## Lgi1, Leucine-rich glioma-inactivated protein 1 in Mus musculus

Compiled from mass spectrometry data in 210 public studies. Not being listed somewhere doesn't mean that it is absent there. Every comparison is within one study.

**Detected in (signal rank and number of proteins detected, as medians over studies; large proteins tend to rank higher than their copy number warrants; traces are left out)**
prefrontal cortex	rank 370 of 5600 (4 studies, 310 to 740)
corpus callosum	rank 410 of 5100 (2 studies, 350 to 460)
thalamus	rank 460 of 5200 (2 studies, 420 to 490)
striatum	rank 540 of 4700 (11 studies, middle half 470 to 820)
hippocampus	rank 510 of 4100 (48 studies, middle half 430 to 580)
brain	rank 580 of 4400 (45 studies, middle half 390 to 840)
medial prefrontal cortex	rank 440 of 2400 (1 study)
dentate gyrus	rank 550 of 3800 (2 studies, 340 to 770)
hypothalamus	rank 570 of 3900 (9 studies, middle half 450 to 660)
motor cortex	rank 420 of 2100 (1 study)
ventral tegmental area	rank 530 of 3200 (1 study)
cerebral cortex	rank 670 of 4500 (15 studies, middle half 560 to 820)
cerebrospinal fluid	rank 440 of 1900 (3 studies, 400 to 680)
cortex	rank 620 of 3400 (4 studies, 330 to 1200)
caudate putamen	rank 490 of 1500 (1 study)
medial forebrain bundle	rank 490 of 1500 (1 study)
nucleus accumbens	rank 530 of 1700 (4 studies, 440 to 610)
cerebellum	rank 830 of 3600 (11 studies, middle half 620 to 990)
ventral mesencephalon	rank 530 of 1500 (1 study)
frontal cortex	rank 910 of 4200 (3 studies, 480 to 970)
brainstem	rank 1000 of 5000 (2 studies, 970 to 1100)
hippocampal CA pyramidal cell layer	rank 940 of 3800 (1 study)
dentate gyrus granule cell layer	rank 1000 of 3700 (1 study)
spinal cord	rank 990 of 3300 (5 studies, 630 to 1100)
hippocampal neurons	rank 1500 of 7300 (2 studies, 1400 to 1700)
mixed forebrain culture	rank 1100 of 3300 (1 study)
olfactory bulb	rank 1300 of 4800 (2 studies, 740 to 1900)
cultured hippocampal neurons	rank 1700 of 4400 (1 study)
primary neurons	rank 2700 of 9200 (1 study)
sciatic nerve	rank 2400 of 6700 (4 studies, 1600 to 4600)
forebrain	rank 2200 of 4700 (2 studies, 940 to 3500)
midbrain	rank 2300 of 5100 (1 study)
cerebral microvessels	rank 1600 of 2300 (1 study)
microglia	rank 3100 of 8500 (2 studies, 1500 to 4600)
dorsal root ganglion	rank 3100 of 7900 (3 studies, 2200 to 5300)
circle of Willis	rank 2200 of 4000 (1 study)
pancreatic islets	rank 3100 of 7200 (2 studies, 2800 to 3300)
cortical neurons	rank 2800 of 5800 (4 studies, 1600 to 3400)
heart	rank 3100 of 5600 (2 studies, 3000 to 3100)
cortico-hippocampal neurons	rank 2600 of 3800 (1 study)
hippocampal graft (Homo sapiens with Mus musculus)	rank 4200 of 7600 (1 study)
MIN6 cells	rank 5000 of 8300 (1 study)

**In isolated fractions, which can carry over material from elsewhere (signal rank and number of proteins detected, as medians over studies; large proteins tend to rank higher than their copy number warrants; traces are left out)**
brain, extracellular vesicles	rank 150 of 1700 (4 studies, 140 to 980)
primary hepatocytes, culture medium	rank 240 of 2900 (1 study)
striatum, synaptosomes	rank 440 of 7800 (1 study)
hippocampus, P2 membrane fraction	rank 290 of 2900 (1 study)
cerebral cortex, synaptosomes	rank 440 of 6400 (2 studies, 420 to 460)
cerebral cortex, synaptic fraction	rank 230 of 1700 (1 study)
brain, membranes	rank 360 of 3900 (3 studies, 310 to 430)
brain, synaptoneurosomes	rank 380 of 4300 (1 study)
hippocampus, synaptosomes	rank 410 of 4800 (5 studies, 310 to 570)
cerebral cortex, synaptic membranes	rank 200 of 1100 (1 study)
cerebellum, synaptic membranes	rank 360 of 3000 (1 study)
striatum, synaptic membranes	rank 360 of 2700 (2 studies, 320 to 400)
hippocampus, synaptic membranes	rank 380 of 2900 (1 study)
brain, myelin	rank 270 of 1300 (2 studies, 110 to 420)
hippocampus, FACS-sorted mossy fiber synaptosomes	rank 390 of 2400 (1 study)
cerebral cortex, synaptoneurosomes	rank 590 of 5500 (2 studies, 560 to 610)
frontal cortex, synaptosomes	rank 430 of 2800 (1 study)
inferior colliculus, synaptosome-enriched P2 fraction	rank 570 of 4700 (1 study)
prefrontal cortex, synaptic membranes	rank 480 of 3100 (1 study)
synaptosomes	rank 420 of 2300 (2 studies, 400 to 440)
brain, synaptic vesicles	rank 580 of 3100 (1 study)
spinal cord, insoluble fraction	rank 670 of 3800 (1 study)
brain and spinal cord, myelin	rank 740 of 4400 (1 study)
brain, synaptosomes	rank 470 of 1800 (1 study)
cerebral cortex, cytosol	rank 1000 of 8200 (1 study)
brain, mitochondria	rank 670 of 2700 (2 studies, 540 to 800)
hippocampus, cytosol	rank 1500 of 7800 (1 study)

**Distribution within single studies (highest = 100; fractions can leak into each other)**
brain 100, kidney 12, liver 9
hippocampus 100, cerebral cortex 90, cerebellum 49
brain 100, liver 20, kidney 16
brain 100
dorsal spinal cord 100, sciatic nerve 51, dorsal root ganglion 23

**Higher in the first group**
4 weeks vs 1 week of age [brain of C57BL/6J mice]: 4.2x (n=9)
APP NL-G-F knock-in vs wild type, 12 months old [CD11b-positive microglia isolated from cerebrum of mice]: 1.6x (n=3)

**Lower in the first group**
heterozygous Chchd10 mutant knock-in vs wild type [heart tissue of mice]: 1.3x (n=4)
Tmed6 knockdown vs control [mouse MIN6 pancreatic beta-cells]: 1.7x (n=4)

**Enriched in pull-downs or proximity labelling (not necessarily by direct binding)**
astrocyte TurboID endfoot pull-down vs tdTomato control pull-down, both PBS-injected [streptavidin pull-downs of biotinylated proteins from isolated cortical blood vessels of adult mice with astrocyte-specific AAV expression]: 2.4x (n=3)
astrocyte TurboID endfoot pull-down vs tdTomato control pull-down, both LPS-injected [streptavidin pull-downs of biotinylated proteins from isolated cortical blood vessels of adult mice with astrocyte-specific AAV expression]: 4.3x (n=3)
photosensitizer compound 2 vs control compound [cerebellum homogenates of 5-week-old mice]: 9.8x (n=3)
anti-14-3-3θ pull-down vs rabbit IgG pull-down in Cre control mice [anti-14-3-3θ pull-downs from cortex of 3-month-old mice vs rabbit IgG control pull-downs from cortex of 3-month-old mice]: quantified only in Cre control (n=12)

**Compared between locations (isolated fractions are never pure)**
brain capillary fraction vs whole brain lysate [Mus musculus]: quantified only in whole brain (n=4)
isolated brain endothelial cells vs full brain tissue [Mus musculus]: 520x lower (n=4)
dorsal spinal cord vs dorsal root ganglia [Mus musculus]: 4.4x higher (n=6)
kidney vs brain [Mus musculus]: 8.5x lower (n=2)
kidney vs brain [Mus musculus]: 6.2x lower (n=2)
liver vs brain [Mus musculus]: 11x lower (n=2)
liver vs brain [Mus musculus]: 5x lower (n=2)